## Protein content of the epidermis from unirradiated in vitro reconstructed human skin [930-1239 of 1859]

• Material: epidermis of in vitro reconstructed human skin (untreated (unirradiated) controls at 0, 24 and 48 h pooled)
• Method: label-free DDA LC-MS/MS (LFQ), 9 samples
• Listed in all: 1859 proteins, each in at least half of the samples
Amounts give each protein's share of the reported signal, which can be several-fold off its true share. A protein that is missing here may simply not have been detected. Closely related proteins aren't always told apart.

Casein kinase I isoform alpha (CSNK1A1/CSNK1A1L): 13 ppm; Programmed cell death protein 4 (PDCD4): 13 ppm; Single-stranded DNA-binding protein, mitochondrial (SSBP1): 13 ppm; NADH dehydrogenase [ubiquinone] flavoprotein 1, mitochondrial (NDUFV1): 13 ppm; Fermitin family homolog 1 (FERMT1): 13 ppm; Argininosuccinate synthase (ASS1): 13 ppm; CAAX prenyl protease 1 homolog (ZMPSTE24): 13 ppm; Serine-threonine kinase receptor-associated protein (STRAP): 13 ppm; Barrier-to-autointegration factor (BANF1): 13 ppm; PDZ and LIM domain protein 5 (PDLIM5): 12 ppm; HIG1 domain family member 1A, mitochondrial (HIGD1A): 12 ppm; Serpin B6 (SERPINB6): 12 ppm; Metalloreductase STEAP4 (STEAP4): 12 ppm; ATP synthase peripheral stalk subunit d, mitochondrial (ATP5PD): 12 ppm; Calcium-activated chloride channel regulator 4 (CLCA4): 12 ppm; Glutaredoxin-3 (GLRX3): 12 ppm; Short-chain dehydrogenase/reductase family 9C member 7 (SDR9C7): 12 ppm; Probable ATP-dependent RNA helicase DDX5 (DDX5): 12 ppm; 26S proteasome non-ATPase regulatory subunit 5 (PSMD5): 12 ppm; Heterogeneous nuclear ribonucleoprotein D-like (HNRNPDL): 12 ppm; Nucleosome assembly protein 1-like 1 (NAP1L1): 12 ppm.
Heme-binding protein 2 (HEBP2): 12 ppm; Mitogen-activated protein kinase 1 (MAPK1): 12 ppm; Activated RNA polymerase II transcriptional coactivator p15 (SUB1): 12 ppm; Geranylgeranyl transferase type-2 subunit alpha (RABGGTA): 12 ppm; Aldehyde dehydrogenase, mitochondrial (ALDH2): 12 ppm; Catalase (CAT): 12 ppm; Protein transport protein Sec23B (SEC23B): 12 ppm; Thioredoxin-like protein 1 (TXNL1): 12 ppm; Aminoacyl tRNA synthase complex-interacting multifunctional protein 2 (AIMP2): 12 ppm; Endophilin-A2 (SH3GL1): 12 ppm; High mobility group protein HMG-I/HMG-Y (HMGA1): 12 ppm; V-type proton ATPase subunit G 1 (ATP6V1G1/ATP6V1G2): 12 ppm; Polyunsaturated fatty acid lipoxygenase ALOX15B (ALOX15B): 12 ppm; Peroxiredoxin-4 (PRDX4): 12 ppm; Retroviral-like aspartic protease 1 (ASPRV1): 12 ppm; Proteolipid protein 2 (PLP2): 12 ppm; CCHC-type zinc finger nucleic acid binding protein (CNBP): 12 ppm; Huntingtin-interacting protein 1-related protein (HIP1R): 12 ppm; Ubiquitin-conjugating enzyme E2 N (UBE2N): 12 ppm; Cullin-3 (CUL3): 11 ppm; Nucleolar protein 58 (NOP58): 11 ppm.
Dolichyl-diphosphooligosaccharide--protein glycosyltransferase subunit STT3A (STT3A): 11 ppm; Transmembrane protein 33 (TMEM33): 11 ppm; 26S proteasome non-ATPase regulatory subunit 7 (PSMD7): 11 ppm; Chloride intracellular channel protein 4 (CLIC4): 11 ppm; Actin-related protein 2/3 complex subunit 1A (ARPC1A): 11 ppm; 3-ketoacyl-CoA thiolase, peroxisomal (ACAA1): 11 ppm; Acyl-protein thioesterase 1 (LYPLA1): 11 ppm; Dolichyl-diphosphooligosaccharide--protein glycosyltransferase subunit STT3B (STT3B): 11 ppm; Small nuclear ribonucleoprotein-associated proteins B and B' (SNRPB/SNRPN): 11 ppm; Uridine phosphorylase 1 (UPP1): 11 ppm; Probable ATP-dependent RNA helicase DDX6 (DDX6): 11 ppm; Dihydrolipoyllysine-residue acetyltransferase component of pyruvate dehydrogenase complex, mitochondrial (DLAT): 11 ppm; ATP synthase peripheral stalk subunit F6, mitochondrial (ATP5PF): 11 ppm; UDP-glucose:glycoprotein glucosyltransferase 1 (UGGT1): 11 ppm; Large ribosomal subunit protein bL12m (MRPL12): 11 ppm; Serpin H1 (SERPINH1): 11 ppm; Actin-related protein 2/3 complex subunit 5-like protein (ARPC5L): 11 ppm; Protein CDV3 homolog (CDV3): 11 ppm; Clathrin interactor 1 (CLINT1): 11 ppm; Glutathione S-transferase 3, mitochondrial (MGST3): 11 ppm; Sterol carrier protein 2 (SCP2): 11 ppm.
Heterogeneous nuclear ribonucleoprotein R (HNRNPR): 11 ppm; Histidine--tRNA ligase, cytoplasmic (HARS1): 11 ppm; Vasodilator-stimulated phosphoprotein (VASP): 11 ppm; Serine/threonine-protein kinase OSR1 (OXSR1): 11 ppm; Prolyl endopeptidase (PREP): 11 ppm; Membrane-bound acylglycerophosphatidylinositol O-acyltransferase MBOAT7 (MBOAT7): 11 ppm; GTPase KRas (KRAS): 11 ppm; Sulfhydryl oxidase 1 (QSOX1): 11 ppm; Splicing factor 3B subunit 3 (SF3B3): 11 ppm; Importin subunit alpha-4 (KPNA3): 11 ppm; Squalene synthase (FDFT1): 11 ppm; Endoplasmic reticulum resident protein 44 (ERP44): 11 ppm; Cytochrome b-c1 complex subunit 7 (UQCRB): 11 ppm; 28 kDa heat- and acid-stable phosphoprotein (PDAP1): 11 ppm; NADH dehydrogenase [ubiquinone] iron-sulfur protein 3, mitochondrial (NDUFS3): 11 ppm; Peptidyl-prolyl cis-trans isomerase F, mitochondrial (PPIF): 11 ppm; Acetyl-CoA acetyltransferase, cytosolic (ACAT2): 11 ppm; Retinoic acid-induced protein 3 (GPRC5A): 10 ppm; Methylsterol monooxygenase 1 (MSMO1): 10 ppm; Septin-8 (SEPTIN8): 10 ppm; Mitochondrial import receptor subunit TOM70 (TOMM70): 10 ppm.
Torsin-1A-interacting protein 1 (TOR1AIP1): 10 ppm; Alpha-1-antichymotrypsin (SERPINA3): 10 ppm; Syntenin-2 (SDCBP2): 10 ppm; Actin-binding protein WASF2 (WASF2): 10 ppm; Succinate dehydrogenase [ubiquinone] iron-sulfur subunit, mitochondrial (SDHB): 10 ppm; Omega-amidase NIT2 (NIT2): 10 ppm; NADH-ubiquinone oxidoreductase 75 kDa subunit, mitochondrial (NDUFS1): 10 ppm; ATP-dependent RNA helicase DHX15 (DHX15): 10 ppm; Vacuolar protein sorting-associated protein VTA1 homolog (VTA1): 10 ppm; ATP synthase F(0) complex subunit k, mitochondrial (ATP5MK): 10 ppm; Casein kinase II subunit beta (CSNK2B): 10 ppm; Cytochrome c oxidase subunit 2 (MT-CO2): 10 ppm; Coiled-coil domain-containing protein 154 (CCDC154): 10 ppm; BAR/IMD domain-containing adapter protein 2 (BAIAP2): 10 ppm; Low molecular weight phosphotyrosine protein phosphatase (ACP1): 9.9 ppm; Tubulin--tyrosine ligase-like protein 12 (TTLL12): 9.8 ppm; Pyruvate dehydrogenase E1 component subunit alpha, somatic form, mitochondrial (PDHA1): 9.7 ppm; Integrin alpha-V (ITGAV): 9.6 ppm; Dihydropyrimidinase-related protein 2 (DPYSL2): 9.6 ppm; Adenylate kinase isoenzyme 1 (AK1): 9.6 ppm; Protein FAM83B (FAM83B): 9.5 ppm.
Nuclear receptor-binding protein (NRBP1): 9.5 ppm; Endoplasmic reticulum transmembrane helix translocase (ATP13A1): 9.4 ppm; RNA-binding protein EWS (EWSR1): 9.4 ppm; NEDD8-conjugating enzyme Ubc12 (UBE2M): 9.4 ppm; ATP-dependent 6-phosphofructokinase, liver type (PFKL): 9.4 ppm; Kinesin light chain 1 (KLC1): 9.3 ppm; Sodium/potassium-transporting ATPase subunit beta-3 (ATP1B3): 9.3 ppm; Guanylate-binding protein 6 (GBP6): 9.3 ppm; BOS complex subunit NCLN (NCLN): 9.3 ppm; UBX domain-containing protein 1 (UBXN1): 9.2 ppm; Integrin beta-6 (ITGB6): 9.2 ppm; 116 kDa U5 small nuclear ribonucleoprotein component (EFTUD2): 9.2 ppm; Transmembrane protein 256 (TMEM256): 9.2 ppm; Sec1 family domain-containing protein 1 (SCFD1): 9.2 ppm; Succinate dehydrogenase [ubiquinone] flavoprotein subunit, mitochondrial (SDHA): 9.2 ppm; Small nuclear ribonucleoprotein F (SNRPF): 9.2 ppm; Protein phosphatase 1 regulatory subunit 7 (PPP1R7): 9.2 ppm; Exportin-1 (XPO1): 9.1 ppm; Galectin-3-binding protein (LGALS3BP): 9.1 ppm; Coiled-coil domain-containing protein 18 (CCDC18): 9.1 ppm; Acidic leucine-rich nuclear phosphoprotein 32 family member A (ANP32A): 9.1 ppm.
V-type proton ATPase subunit S1 (ATP6AP1): 9 ppm; Desmoglein-2 (DSG2): 9 ppm; F-actin-capping protein subunit alpha-2 (CAPZA2): 9 ppm; Gamma-glutamylcyclotransferase (GGCT): 9 ppm; Non-histone chromosomal protein HMG-14 (HMGN1): 8.9 ppm; Gamma-interferon-inducible protein 16 (IFI16): 8.9 ppm; Signal recognition particle 9 kDa protein (SRP9): 8.9 ppm; Lipopolysaccharide-responsive and beige-like anchor protein (LRBA): 8.9 ppm; Copine-1 (CPNE1): 8.9 ppm; Phenylalanine--tRNA ligase alpha subunit (FARSA): 8.8 ppm; Ephrin type-A receptor 2 (EPHA2): 8.8 ppm; Heme oxygenase 1 (HMOX1): 8.8 ppm; Phosphoserine aminotransferase (PSAT1): 8.7 ppm; Cytochrome b-c1 complex subunit Rieske, mitochondrial (UQCRFS1/UQCRFS1P1): 8.7 ppm; Osteoclast-stimulating factor 1 (OSTF1): 8.7 ppm; Kallikrein-9 (KLK9): 8.7 ppm; Vesicle-associated membrane protein-associated protein B/C (VAPB): 8.7 ppm; Eukaryotic translation initiation factor 5B (EIF5B): 8.7 ppm; Alanine--tRNA ligase, cytoplasmic (AARS1): 8.6 ppm; Ubiquilin-1 (UBQLN1/UBQLN4): 8.6 ppm; Ceramide synthase 3 (CERS3): 8.6 ppm.
Lysosomal acid glucosylceramidase (GBA1): 8.6 ppm; Keratin, type II cuticular Hb5 (KRT85/KRT86/KRT83/…): 8.6 ppm; Adenosine kinase (ADK): 8.5 ppm; Unconventional myosin-XVIIIa (MYO18A): 8.5 ppm; Multifunctional protein CAD (CAD): 8.5 ppm; Rabankyrin-5 (ANKFY1): 8.5 ppm; Tyrosine-protein phosphatase non-receptor type 1 (PTPN1): 8.5 ppm; Developmentally-regulated GTP-binding protein 1 (DRG1): 8.4 ppm; Rab GDP dissociation inhibitor alpha (GDI1): 8.4 ppm; Calmodulin-like protein 3 (CALML3): 8.4 ppm; Transmembrane 9 superfamily member 2 (TM9SF2): 8.4 ppm; Importin-5 (IPO5): 8.4 ppm; Cdc42-interacting protein 4 (TRIP10): 8.4 ppm; Presequence protease, mitochondrial (PITRM1): 8.4 ppm; Electron transfer flavoprotein-ubiquinone oxidoreductase, mitochondrial (ETFDH): 8.3 ppm; Phospholipase A-2-activating protein (PLAA): 8.3 ppm; Guanine nucleotide-binding protein G(s) subunit alpha isoforms short (GNAS): 8.3 ppm; Protein unc-45 homolog A (UNC45A): 8.3 ppm; Heterogeneous nuclear ribonucleoprotein F (HNRNPF): 8.3 ppm; Glutathione S-transferase omega-1 (GSTO1): 8.2 ppm; Dual specificity mitogen-activated protein kinase kinase 1 (MAP2K1): 8.2 ppm.
Lamin-B1 (LMNB1): 8.2 ppm; ATP-binding cassette sub-family E member 1 (ABCE1): 8.2 ppm; E3 UFM1-protein ligase 1 (UFL1): 8.2 ppm; NADH dehydrogenase [ubiquinone] 1 alpha subcomplex subunit 13 (NDUFA13): 8.2 ppm; Heterochromatin protein 1-binding protein 3 (HP1BP3): 8.1 ppm; Lysophosphatidylcholine acyltransferase 2 (LPCAT2): 8.1 ppm; Diacylglycerol kinase alpha (DGKA): 8.1 ppm; Ras-related protein Rab-38 (RAB38): 8 ppm; Elongin-B (ELOB): 8 ppm; Tripartite motif-containing protein 16 (TRIM16): 7.9 ppm; Tax1-binding protein 3 (TAX1BP3): 7.9 ppm; Unconventional myosin-Vb (MYO5B): 7.9 ppm; Cold shock domain-containing protein E1 (CSDE1): 7.9 ppm; LEM domain-containing protein 2 (LEMD2): 7.9 ppm; Phosphatidylinositol 4-kinase type 2-alpha (PI4K2A): 7.9 ppm; von Willebrand factor A domain-containing protein 5A (VWA5A): 7.9 ppm; Aminoacyl tRNA synthase complex-interacting multifunctional protein 1 (AIMP1): 7.9 ppm; 2-hydroxyacyl-CoA lyase 2 (ILVBL): 7.9 ppm; NADH dehydrogenase [ubiquinone] 1 beta subcomplex subunit 8, mitochondrial (NDUFB8): 7.9 ppm; Visinin-like protein 1 (VSNL1): 7.8 ppm; Eukaryotic translation initiation factor 1A, X-chromosomal (EIF1AX/EIF1AY): 7.8 ppm.
PGAP2-interacting protein (CWH43): 7.8 ppm; Serine/threonine-protein phosphatase PGAM5, mitochondrial (PGAM5): 7.7 ppm; Succinate--CoA ligase [ADP/GDP-forming] subunit alpha, mitochondrial (SUCLG1): 7.7 ppm; Ras-related protein Rap-2b (RAP2B): 7.7 ppm; Eukaryotic translation initiation factor 3 subunit I (EIF3I): 7.7 ppm; Oligoribonuclease, mitochondrial (REXO2): 7.6 ppm; Ubiquitin-conjugating enzyme E2 K (UBE2K): 7.6 ppm; Mitochondrial carrier homolog 2 (MTCH2): 7.5 ppm; S-adenosylmethionine synthase isoform type-2 (MAT2A): 7.5 ppm; Translocation protein SEC63 homolog (SEC63): 7.4 ppm; Aldehyde dehydrogenase family 3 member A2 (ALDH3A2): 7.4 ppm; Rab11 family-interacting protein 1 (RAB11FIP1): 7.4 ppm; Progranulin (GRN): 7.4 ppm; NADH dehydrogenase [ubiquinone] 1 alpha subcomplex subunit 9, mitochondrial (NDUFA9): 7.3 ppm; Xaa-Pro dipeptidase (PEPD): 7.3 ppm; CTP synthase 1 (CTPS1): 7.3 ppm; Eukaryotic translation initiation factor 5 (EIF5): 7.2 ppm; HLA class I histocompatibility antigen, C alpha chain (HLA-C): 7.2 ppm; Signal peptidase complex subunit 3 (SPCS3): 7.2 ppm; N-acylneuraminate cytidylyltransferase (CMAS): 7.2 ppm; Serum amyloid A-1 protein (SAA1/SAA2): 7.1 ppm.
Adipocyte plasma membrane-associated protein (APMAP): 7.1 ppm; Abl interactor 1 (ABI1): 7.1 ppm; SEC14-like protein 2 (SEC14L2): 7.1 ppm; NADH dehydrogenase [ubiquinone] iron-sulfur protein 2, mitochondrial (NDUFS2): 7.1 ppm; Galectin-related protein (LGALSL): 7.1 ppm; Large proline-rich protein BAG6 (BAG6): 7.1 ppm; Retinol dehydrogenase 11 (RDH11): 7 ppm; Cytoplasmic dynein 1 light intermediate chain 2 (DYNC1LI2): 7 ppm; Kallikrein-8 (KLK8): 7 ppm; Very long chain fatty acid elongase 1 (ELOVL1): 7 ppm; Transmembrane emp24 domain-containing protein 5 (TMED5): 6.9 ppm; Phosphatidylinositol-binding clathrin assembly protein (PICALM): 6.9 ppm; Xaa-Pro aminopeptidase 1 (XPNPEP1): 6.9 ppm; TAR DNA-binding protein 43 (TARDBP): 6.9 ppm; Thyroid hormone receptor-associated protein 3 (THRAP3): 6.9 ppm; Gigaxonin (GAN): 6.8 ppm; Rho guanine nucleotide exchange factor 10-like protein (ARHGEF10L): 6.8 ppm; Nebulette (NEBL): 6.8 ppm; Endoplasmic reticulum metallopeptidase 1 (ERMP1): 6.8 ppm; Golgi reassembly-stacking protein 2 (GORASP2): 6.8 ppm; Dual specificity protein phosphatase 14 (DUSP14): 6.8 ppm.
AP-1 complex subunit mu-2 (AP1M2): 6.8 ppm; Histone H1.2 (H1-2): 6.8 ppm; AP-1 complex subunit gamma-1 (AP1G1): 6.8 ppm; Acylamino-acid-releasing enzyme (APEH): 6.7 ppm; Guanylate kinase (GUK1): 6.7 ppm; 2'-5'-oligoadenylate synthase 3 (OAS3): 6.7 ppm; Small ribosomal subunit protein uS19 (RPS15): 6.6 ppm; SH3 domain-containing kinase-binding protein 1 (SH3KBP1): 6.6 ppm; Apoptosis inhibitor 5 (API5): 6.6 ppm; Lon protease homolog, mitochondrial (LONP1): 6.6 ppm; Cystatin-C (CST3): 6.6 ppm; U5 small nuclear ribonucleoprotein 200 kDa helicase (SNRNP200): 6.5 ppm; ELAV-like protein 1 (ELAVL1): 6.5 ppm; Gamma-glutamyl hydrolase (GGH): 6.5 ppm; Insulin-like growth factor 2 mRNA-binding protein 2 (IGF2BP2): 6.5 ppm; N-alpha-acetyltransferase 25, NatB auxiliary subunit (NAA25): 6.5 ppm; Acetyl-CoA carboxylase 1 (ACACA): 6.5 ppm; Stomatin-like protein 2, mitochondrial (STOML2): 6.5 ppm; Integrin alpha-6 (ITGA6): 6.4 ppm; Serine/threonine-protein kinase mTOR (MTOR): 6.4 ppm; Sideroflexin-3 (SFXN3): 6.4 ppm.
Tissue factor (F3): 6.4 ppm; Sorting nexin-1 (SNX1): 6.3 ppm; Lupus La protein (SSB): 6.3 ppm; Trifunctional purine biosynthetic protein adenosine-3 (GART): 6.3 ppm; DNA topoisomerase 1 (TOP1): 6.3 ppm; S-phase kinase-associated protein 1 (SKP1): 6.3 ppm; Signal peptidase complex subunit 2 (SPCS2): 6.3 ppm; Mitochondrial import receptor subunit TOM40 homolog (TOMM40): 6.3 ppm; Sodium/potassium-transporting ATPase subunit beta-1 (ATP1B1): 6.3 ppm; Eukaryotic translation initiation factor 4E (EIF4E): 6.2 ppm; Transferrin receptor protein 1 (TFRC): 6.2 ppm; Protein TFG (TFG): 6.2 ppm; Cell cycle and apoptosis regulator protein 2 (CCAR2): 6.2 ppm; Activator of 90 kDa heat shock protein ATPase homolog 1 (AHSA1): 6.2 ppm; Cytosolic 5'-nucleotidase 3A (NT5C3A): 6.2 ppm; CD81 antigen (CD81): 6.2 ppm; 2',3'-cyclic-nucleotide 3'-phosphodiesterase (CNP): 6.1 ppm; Zyxin (ZYX): 6.1 ppm; Far upstream element-binding protein 1 (FUBP1): 6 ppm; Ras-related protein Rab-5B (RAB5B): 6 ppm; Glycylpeptide N-tetradecanoyltransferase 1 (NMT1): 6 ppm.
Proteasome subunit beta type-4 (PSMB4): 6 ppm; Proteasome adapter and scaffold protein ECM29 (ECPAS): 6 ppm; Alcohol dehydrogenase class-3 (ADH5): 6 ppm; Synaptogyrin-2 (SYNGR2): 6 ppm; Ras-related protein Rab-31 (RAB31/RAB22A): 6 ppm; Reticulocalbin-1 (RCN1): 6 ppm; RING finger protein 39 (RNF39): 6 ppm; Deaminated glutathione amidase (NIT1): 6 ppm; Ubiquitin-conjugating enzyme E2 D2 (UBE2D2/UBE2D3): 5.9 ppm; Endoplasmic reticulum junction formation protein lunapark (LNPK): 5.9 ppm; Tumor protein D52 (TPD52): 5.9 ppm; Striatin (STRN): 5.9 ppm; BOS complex subunit NOMO2 (NOMO2): 5.8 ppm; Methylosome protein WDR77 (WDR77): 5.8 ppm; Calcium/calmodulin-dependent protein kinase type II subunit gamma (CAMK2G): 5.8 ppm; Arfaptin-1 (ARFIP1): 5.7 ppm; Complement decay-accelerating factor (CD55): 5.7 ppm; Small glutamine-rich tetratricopeptide repeat-containing protein alpha (SGTA): 5.7 ppm; Nuclear protein localization protein 4 homolog (NPLOC4): 5.7 ppm; Thiol S-methyltransferase TMT1A (TMT1A): 5.7 ppm; Serine/arginine-rich splicing factor 4 (SRSF4/SRSF6): 5.7 ppm.
Peroxisomal acyl-coenzyme A oxidase 3 (ACOX3): 5.7 ppm; Cysteine and glycine-rich protein 1 (CSRP1): 5.7 ppm; Vacuolar protein sorting-associated protein 28 homolog (VPS28): 5.7 ppm; Splicing factor U2AF 65 kDa subunit (U2AF2): 5.6 ppm; Protein RCC2 (RCC2): 5.6 ppm; Ethylmalonyl-CoA decarboxylase (ECHDC1): 5.6 ppm; Amyloid-beta precursor protein (APP): 5.6 ppm; Coatomer subunit epsilon (COPE): 5.5 ppm; Disintegrin and metalloproteinase domain-containing protein 9 (ADAM9): 5.5 ppm; Coiled-coil domain-containing protein 6 (CCDC6): 5.5 ppm; Tumor susceptibility gene 101 protein (TSG101): 5.5 ppm; ATP synthase F(0) complex subunit e, mitochondrial (ATP5ME): 5.5 ppm; Normal mucosa of esophagus-specific gene 1 protein (NMES1): 5.5 ppm; Signal recognition particle subunit SRP72 (SRP72): 5.4 ppm; Profilin-2 (PFN2): 5.4 ppm; Cleavage and polyadenylation specificity factor subunit 5 (NUDT21): 5.4 ppm.